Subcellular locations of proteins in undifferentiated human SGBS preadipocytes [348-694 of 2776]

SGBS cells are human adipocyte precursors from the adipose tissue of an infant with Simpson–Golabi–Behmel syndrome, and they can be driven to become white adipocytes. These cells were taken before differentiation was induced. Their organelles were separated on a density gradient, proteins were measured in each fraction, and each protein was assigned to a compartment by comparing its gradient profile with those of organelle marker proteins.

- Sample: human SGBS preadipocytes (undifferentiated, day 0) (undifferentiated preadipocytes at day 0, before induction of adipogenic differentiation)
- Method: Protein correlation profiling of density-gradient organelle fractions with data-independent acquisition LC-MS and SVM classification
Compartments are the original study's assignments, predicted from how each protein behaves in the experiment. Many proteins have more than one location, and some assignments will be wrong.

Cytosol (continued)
gene	description	note
CUTC	Copper homeostasis protein cutC homolog	
CWF19L1	CWF19-like protein 1	
CXorf38	Uncharacterized protein CXorf38	
CYB5R2	NADH-cytochrome b5 reductase 2	
CYFIP1	Cytoplasmic FMR1 interacting protein 1	
CYGB	Cytoglobin	
CYLD	Ubiquitin carboxyl-terminal hydrolase CYLD	
CYRIB	CYFIP-related Rac1 interactor B	UniProt's location: membrane and mitochondrion
CYTH3	Cytohesin-3	
DALRD3	DALR anticodon binding domain containing 3	
DCAF11	DDB1- and CUL4-associated factor 11	
DCAF6	DDB1- and CUL4-associated factor 6	UniProt's location: nucleus
DCK	Deoxycytidine kinase	UniProt's location: nucleus
DCLK2	Serine/threonine-protein kinase DCLK2	
DCP2	m7GpppN-mRNA hydrolase	
DCPS	m7GpppX diphosphatase	
DCTD	Deoxycytidylate deaminase	
DCTN6	Dynactin subunit 6	
DCUN1D1	DCN1-like protein 1	
DCUN1D4	DCN1-like protein 4	UniProt's location: nucleus
DDAH1	N(G),N(G)-dimethylarginine dimethylaminohydrolase 1	
DDAH2	Putative hydrolase DDAH2	
DDHD1	Phospholipase DDHD1	
DDI2	Protein DDI1 homolog 2	
DDT	D-dopachrome decarboxylase	
DDX19A	ATP-dependent RNA helicase DDX19A	
DEF8	Differentially expressed in FDCP 8 homolog	
DENND4A	C-myc promoter-binding protein	UniProt's location: nucleus
DENND4C	DENN domain-containing protein 4C	
DENND5A	DENN domain-containing protein 5A	UniProt's location: Golgi
DENND6A	Protein DENND6A	
DENR	Density-regulated protein	
DEPTOR	DEP domain-containing mTOR-interacting protein	UniProt's location: lysosome
DESI1	Desumoylating isopeptidase 1	
DFFA	DNA fragmentation factor subunit alpha	
DGKA	Diacylglycerol kinase alpha	
DHPS	Deoxyhypusine synthase	
DHRS11	Dehydrogenase/reductase SDR family member 11	UniProt's location: secreted
DHX32	Putative pre-mRNA-splicing factor ATP-dependent RNA helicase DHX32	UniProt's location: nucleus and mitochondrion
DHX58	ATP-dependent RNA helicase DHX58	
DIAPH2	Protein diaphanous homolog 2	
DIP2A	Disco interacting protein 2 homolog A	
DIS3L2	DIS3-like exonuclease 2	
DLGAP5	Disks large-associated protein 5	
DMWD	Dystrophia myotonica WD repeat-containing protein	
DNAAF2	Protein kintoun	
DNAAF5	Dynein axonemal assembly factor 5	
DNAAF9	Dynein axonemal assembly factor 9	
DNAJA2	DnaJ homolog subfamily A member 2	UniProt's location: membrane
DNAJB1	DnaJ homolog subfamily B member 1	
DNAJC17	DnaJ homolog subfamily C member 17	
DNAJC7	DnaJ heat shock protein family (Hsp40) member C7	
DNAJC8	DnaJ homolog subfamily C member 8	UniProt's location: nucleus
DNM1L	Dynamin-1-like protein	
DNM2	Dynamin-2	
DNMBP	Dynamin-binding protein	
DOCK9	Dedicator of cytokinesis 9	
DOHH	Deoxyhypusine hydroxylase	
DOK1	Docking protein 1	
DPCD	Protein DPCD	
DPH1	2-(3-amino-3-carboxypropyl)histidine synthase subunit 1	
DPH2	2-(3-amino-3-carboxypropyl)histidine synthase subunit 2	
DPH6	Diphthine--ammonia ligase	
DPP3	Dipeptidyl peptidase 3	
DPP8	Dipeptidyl peptidase 8	
DPP9	Dipeptidyl peptidase 9	
DPY30	Protein dpy-30 homolog	UniProt's location: nucleus and Golgi
DPYD	Dihydropyrimidine dehydrogenase [NADP(+)]	
DPYSL2	Dihydropyrimidinase-related protein 2	
DPYSL3	Dihydropyrimidinase-related protein 3	
DR1	Protein Dr1	UniProt's location: nucleus
DRAP1	Dr1-associated corepressor	UniProt's location: nucleus
DRG2	Developmentally-regulated GTP-binding protein 2	
DSP	Desmoplakin	
DSTN	Destrin	
DTD2	D-aminoacyl-tRNA deacylase 2	
DTNBP1	Dysbindin	
DTX3	E3 ubiquitin-protein ligase	
DTYMK	Thymidylate kinase	
DUS2	tRNA-dihydrouridine(20) synthase [NAD(P)+]-like	
DUSP23	Dual specificity protein phosphatase 23	
DUSP3	Dual specificity protein phosphatase 3	
DVL2	Segment polarity protein dishevelled homolog DVL-2	
DVL3	Segment polarity protein dishevelled homolog DVL-3	
DYM	Dymeclin	
DYRK1A	Dual specificity tyrosine-phosphorylation-regulated kinase 1A	
E4F1	Transcription factor E4F1	
EEF1A1	Elongation factor 1-alpha 1	
EEF1A2	Eukaryotic translation elongation factor 1 alpha 2	
EEF1D	Elongation factor 1-delta	UniProt's location: nucleus
EEF2	Elongation factor 2	
EEF2K	Eukaryotic elongation factor 2 kinase	
EFEMP2	EGF-containing fibulin-like extracellular matrix protein 2	UniProt's location: secreted and extracellular space
EFL1	Elongation factor-like GTPase 1	
EHBP1	EH domain-binding protein 1	
EHD1	EH domain-containing protein 1	UniProt's location: recycling endosome membrane and early endosome membrane
EHD4	EH domain-containing protein 4	UniProt's location: early endosome membrane and recycling endosome membrane
EIF1AD	Probable RNA-binding protein EIF1AD	UniProt's location: nucleus
EIF1B	Eukaryotic translation initiation factor 1b	
EIF2B1	Translation initiation factor eIF2B subunit alpha	
EIF4A1	Eukaryotic initiation factor 4A-I	
EIF4A2	Eukaryotic initiation factor 4A-II	
EIF4EBP1	Eukaryotic translation initiation factor 4E-binding protein 1	
EIF4EBP2	Eukaryotic translation initiation factor 4E-binding protein 2	
EIF4H	Eukaryotic translation initiation factor 4H	
EIF5A	Eukaryotic translation initiation factor 5A-1	
ELFN1	Protein ELFN1	UniProt's location: membrane and cell projection
ELOC	Elongin-C	UniProt's location: nucleus
ELOF1	Transcription elongation factor 1 homolog	
ELP2	Elongator complex protein 2	
EML1	EMAP like 1	
EML2	Echinoderm microtubule-associated protein-like 2	
EML4	Echinoderm microtubule-associated protein-like 4	
ENAH	Protein enabled homolog	
ENC1	Ectoderm-neural cortex protein 1	
ENO1	Alpha-enolase	
ENO2	Gamma-enolase	
ENO3	Beta-enolase	
ENOSF1	Mitochondrial enolase superfamily member 1	UniProt's location: mitochondrion
EPM2AIP1	EPM2A-interacting protein 1	UniProt's location: endoplasmic reticulum
EPN2	Epsin-2	
EPPK1	Epiplakin	
EPS8	Epidermal growth factor receptor kinase substrate 8	
EPS8L2	Epidermal growth factor receptor kinase substrate 8-like protein 2	
ERC1	ELKS/Rab6-interacting/CAST family member 1	
ERF	ETS domain-containing transcription factor ERF	UniProt's location: nucleus
ESD	S-formylglutathione hydrolase	
ESPNL	Espin-like protein	UniProt's location: cell projection and stereocilium
ETF1	Eukaryotic peptide chain release factor subunit 1	
EURL	Protein EURL homolog	
EVI5L	EVI5-like protein	
EZR	Ezrin	
FAAP100	Fanconi anemia core complex-associated protein 100	UniProt's location: nucleus
FABP3	Fatty acid-binding protein, heart	
FADD	FAS-associated death domain protein	
FAH	Fumarylacetoacetase	
FAIM	Fas apoptotic inhibitory molecule 1	
FAM110B	Protein FAM110B	
FAM114A1	Protein NOXP20	
FAM118B	Protein FAM118B	UniProt's location: nucleus and cajal body
FAM120B	Constitutive coactivator of peroxisome proliferator-activated receptor gamma	
FAM50A	Protein FAM50A	UniProt's location: nucleus
FAR1	Fatty acyl-CoA reductase 1	UniProt's location: peroxisome
FBLIM1	Filamin-binding LIM protein 1	
FBLN1	Fibulin-1	UniProt's location: secreted and extracellular space
FBLN5	Fibulin-5	UniProt's location: secreted and extracellular space
FBXL15	F-box/LRR-repeat protein 15	
FBXL18	F-box/LRR-repeat protein 18	
FBXL8	F-box/LRR-repeat protein 8	
FBXO22	F-box only protein 22	
FBXO3	F-box only protein 3	UniProt's location: nucleus
FBXO30	F-box only protein 30	
FBXO33	F-box only protein 33	
FBXW9	F-box/WD repeat-containing protein 9	
FCHO2	F-BAR domain only protein 2	UniProt's location: membrane and clathrin-coated pit
FCSK	L-fucose kinase	
FDPS	Farnesyl pyrophosphate synthase	
FERMT1	Fermitin family homolog 1	
FERMT2	Fermitin family homolog 2	
FGD1	FYVE, RhoGEF and PH domain-containing protein 1	
FGD4	FYVE, RhoGEF and PH domain-containing protein 4	
FGFR1	Fibroblast growth factor receptor	
FGGY	FGGY carbohydrate kinase domain-containing protein	
FHIP1B	FHF complex subunit HOOK-interacting protein 1B	
FHIP2A	FHF complex subunit HOOK interacting protein 2A	
FHIP2B	FHF complex subunit HOOK-interacting protein 2B	
FHL1	Four and a half LIM domains protein 1	
FHL3	Four and a half LIM domains protein 3	
FKBP1A	Peptidyl-prolyl cis-trans isomerase FKBP1A	
FKBP4	Peptidyl-prolyl cis-trans isomerase FKBP4	
FKTN	Ribitol-5-phosphate transferase	
FLII	Protein flightless-1 homolog	
FLNA	Filamin-A	
FLNB	Filamin-B	
FLNC	Filamin-C	
FN3K	Fructosamine-3-kinase	
FN3KRP	Ketosamine-3-kinase	
FNBP1L	Formin-binding protein 1-like	
FNTA	Protein farnesyltransferase/geranylgeranyltransferase type-1 subunit alpha	
FPGS	Folylpolyglutamate synthase, mitochondrial	
FSCN1	Fascin	
FSTL3	Follistatin-related protein 3	UniProt's location: secreted and nucleus
G6PD	Glucose-6-phosphate 1-dehydrogenase	
GABARAP	Gamma-aminobutyric acid receptor-associated protein	
GABARAPL1	Gamma-aminobutyric acid receptor-associated protein-like 1	
GALE	UDP-glucose 4-epimerase	
GALK1	Galactokinase	
GALK2	N-acetylgalactosamine kinase	
GALM	Galactose mutarotase	
GALT	Galactose-1-phosphate uridylyltransferase	
GAP43	Neuromodulin	
GARS1	Glycine--tRNA ligase	
GART	Trifunctional purine biosynthetic protein adenosine-3	
GBE1	1,4-alpha-glucan-branching enzyme	
GBP1	Guanylate-binding protein 1	
GBP2	Guanylate-binding protein 2	
GBP4	Guanylate-binding protein 4	
GCFC2	Intron Large complex component GCFC2	UniProt's location: nucleus and nucleoplasm
GCLC	Glutamate--cysteine ligase	
GCLM	Glutamate--cysteine ligase regulatory subunit	
GDI1	Rab GDP dissociation inhibitor alpha	
GDI2	Rab GDP dissociation inhibitor beta	
GET3	ATPase GET3	
GET4	Golgi to ER traffic protein 4 homolog	
GFPT2	Glutamine--fructose-6-phosphate aminotransferase [isomerizing] 2	
GFUS	GDP-L-fucose synthase	
GGA3	ADP-ribosylation factor-binding protein GGA3	UniProt's location: Golgi and endosome membrane
GGCT	Gamma-glutamylcyclotransferase	
GGPS1	Geranylgeranyl pyrophosphate synthase	
GIGYF1	GRB10-interacting GYF protein 1	
GINM1	Glycoprotein integral membrane protein 1	UniProt's location: membrane
GINS3	DNA replication complex GINS protein PSF3	UniProt's location: nucleus and chromosome
GIPC1	PDZ domain-containing protein GIPC1	
GLI2	Zinc finger protein GLI2	
GLO1	Lactoylglutathione lyase	
GLOD4	Glyoxalase domain-containing protein 4	UniProt's location: mitochondrion
GLRX	Glutaredoxin-1	
GLRX3	Glutaredoxin-3	
GLTP	Glycolipid transfer protein	
GLUL	Glutamine synthetase	
GMDS	GDP-mannose 4,6 dehydratase	
GMFB	Glia maturation factor beta	
GMPPA	Mannose-1-phosphate guanylyltransferase regulatory subunit alpha	
GNB1L	Guanine nucleotide-binding protein subunit beta-like protein 1	
GNL1	Guanine nucleotide-binding protein-like 1	
GNL2	Nucleolar GTP-binding protein 2	UniProt's location: nucleus and nucleolus
GNPDA1	Glucosamine-6-phosphate deaminase 1	
GNPDA2	Glucosamine-6-phosphate deaminase 2	
GNPNAT1	Glucosamine 6-phosphate N-acetyltransferase	UniProt's location: Golgi and endosome membrane
GOPC	Golgi-associated PDZ and coiled-coil motif-containing protein	
GOT1	Aspartate aminotransferase, cytoplasmic	
GPALPP1	GPALPP motifs-containing protein 1	
GPC4	Glypican-4	UniProt's location: cell membrane and secreted
GPD1L	Glycerol-3-phosphate dehydrogenase 1-like protein	
GPI	Glucose-6-phosphate isomerase	
GPS1	COP9 signalosome complex subunit 1	
GPSM1	G-protein-signaling modulator 1	
GRB10	Growth factor receptor bound protein 10	
GRB2	Growth factor receptor-bound protein 2	
GRIPAP1	GRIP1-associated protein 1	UniProt's location: early endosome membrane and recycling endosome membrane
GRK5	G protein-coupled receptor kinase 5	
GSDME	Gasdermin-E	
GSK3B	Glycogen synthase kinase-3 beta	
GSN	Gelsolin	
GSPT1	Eukaryotic peptide chain release factor GTP-binding subunit ERF3A	
GSR	Glutathione reductase, mitochondrial	
GSS	Glutathione synthetase	
GSTA4	Glutathione S-transferase A4	
GSTM1	Glutathione S-transferase Mu 1	
GSTM2	Glutathione S-transferase Mu 2	
GSTM3	Glutathione S-transferase Mu 3	
GSTO1	Glutathione S-transferase omega-1	
GSTP1	Glutathione S-transferase P	
GSTT1	Glutathione S-transferase theta-1	
GTF2E1	General transcription factor IIE subunit 1	UniProt's location: nucleus
GTF3C2	General transcription factor 3C polypeptide 2	UniProt's location: nucleus
HACE1	E3 ubiquitin-protein ligase HACE1	
HAGH	Hydroxyacylglutathione hydrolase, mitochondrial	
HAPLN1	Hyaluronan and proteoglycan link protein 1	UniProt's location: secreted and extracellular space
HARS1	Histidine--tRNA ligase, cytoplasmic	
HDAC6	Protein deacetylase HDAC6	
HDAC7	Histone deacetylase 7	
HDDC3	Guanosine-3',5'-bis(diphosphate) 3'-pyrophosphohydrolase MESH1	
HDHD2	Haloacid dehalogenase-like hydrolase domain-containing protein 2	
HEATR6	HEAT repeat-containing protein 6	
HEBP1	Heme-binding protein 1	
HECW2	HECT-type E3 ubiquitin transferase	
HERC3	Probable E3 ubiquitin-protein ligase HERC3	
HERC4	Probable E3 ubiquitin-protein ligase HERC4	
HGS	Hepatocyte growth factor-regulated tyrosine kinase substrate	
HIKESHI	Protein Hikeshi	
HINT1	Adenosine 5'-monophosphoramidase HINT1	
HLCS	Holocarboxylase synthetase	
HMBS	Porphobilinogen deaminase	
HMGB1	High mobility group protein B1	
HMGB2	High mobility group protein B2	
HMGB3	High mobility group protein B3	
HMGCS1	Hydroxymethylglutaryl-CoA synthase, cytoplasmic	
HNMT	Histamine N-methyltransferase	
HOOK2	Protein Hook homolog 2	
HPRT1	Hypoxanthine-guanine phosphoribosyltransferase	
HPS6	BLOC-2 complex member HPS6	
HS1BP3	HCLS1-binding protein 3	
HSBP1	Heat shock factor-binding protein 1	UniProt's location: nucleus
HSP90AA1	Heat shock protein HSP 90-alpha	
HSP90AA4P	Putative heat shock protein HSP 90-alpha A4	
HSP90AB1	Heat shock protein HSP 90-beta	
HSPA12A	Heat shock 70 kDa protein 12A	
HSPA1B	Heat shock protein family A (Hsp70) member 1B	
HSPA1L	Heat shock 70 kDa protein 1-like	
HSPA2	Heat shock-related 70 kDa protein 2	
HSPA4	Heat shock 70 kDa protein 4	
HSPA8	Heat shock cognate 71 kDa protein	
HSPB1	Heat shock protein beta-1	
HSPB3	Heat shock protein beta-3	
HSPB6	Heat shock protein beta-6	
HSPB7	Heat shock protein beta-7	
HSPH1	Heat shock protein 105 kDa	
HYI	Putative hydroxypyruvate isomerase	
IAH1	Isoamyl acetate-hydrolyzing esterase 1 homolog	
IDH1	Isocitrate dehydrogenase [NADP] cytoplasmic	
IDI1	Isopentenyl-diphosphate Delta-isomerase 1	UniProt's location: peroxisome
IFI35	Interferon-induced 35 kDa protein	
IFIT3	Interferon-induced protein with tetratricopeptide repeats 3	
IFIT5	Interferon-induced protein with tetratricopeptide repeats 5	UniProt's location: cell projection and ruffle membrane
IFT22	Intraflagellar transport protein 22 homolog	UniProt's location: cell projection and cilium
IGBP1	Immunoglobulin-binding protein 1	
IGF2	Insulin-like growth factor 2	UniProt's location: secreted
IGHMBP2	DNA-binding protein SMUBP-2	
IKBKB	Inhibitor of nuclear factor kappa-B kinase subunit beta	
IKBKE	Inhibitor of nuclear factor kappa-B kinase subunit epsilon	
IKBKG	NF-kappa-B essential modulator	
IL1A	Interleukin-1 alpha	
ILK	Scaffold protein ILK	
ILKAP	Integrin-linked kinase-associated serine/threonine phosphatase 2C	
IMPA1	Inositol monophosphatase 1	
IMPACT	Protein IMPACT	
INF2	Inverted formin-2	
INPP4A	Inositol polyphosphate-4-phosphatase type I A	
INPP5B	Type II inositol 1,4,5-trisphosphate 5-phosphatase	
INPPL1	Phosphatidylinositol 3,4,5-trisphosphate 5-phosphatase 2	
IPO13	Importin-13	
IPO5	Importin-5	
IPO9	Importin-9	
IRAK1	Interleukin-1 receptor-associated kinase 1	
IRF2BP1	Interferon regulatory factor 2-binding protein 1	UniProt's location: nucleus
IRF3	Interferon regulatory factor 3	
IRGQ	Immunity-related GTPase family Q protein	
ISG15	Ubiquitin-like protein ISG15	
ISOC1	Isochorismatase domain-containing protein 1	
IST1	IST1 homolog	
ITPA	Inosine triphosphate pyrophosphatase	
ITPK1	Inositol-tetrakisphosphate 1-kinase	
ITPRIPL2	Inositol 1,4,5-trisphosphate receptor-interacting protein-like 2	UniProt's location: membrane
ITSN1	Intersectin-1	
JPT2	Jupiter microtubule associated homolog 2	
KAT8	Histone acetyltransferase KAT8	UniProt's location: nucleus and chromosome
KATNAL1	Katanin p60 ATPase-containing subunit A-like 1	
KATNB1	Katanin p80 WD40 repeat-containing subunit B1	
KCTD10	BTB/POZ domain-containing adapter for CUL3-mediated RhoA degradation protein 3	UniProt's location: nucleus
KDM2A	Lysine-specific demethylase 2A	UniProt's location: nucleus and nucleoplasm
KEAP1	Kelch-like ECH-associated protein 1	
KHNYN	Protein KHNYN	
KIAA0513	Uncharacterized protein KIAA0513	
KIAA1191	Putative monooxygenase p33MONOX	
KICS2	KICSTOR subunit 2	UniProt's location: lysosome
KIF21A	Kinesin-like protein KIF21A	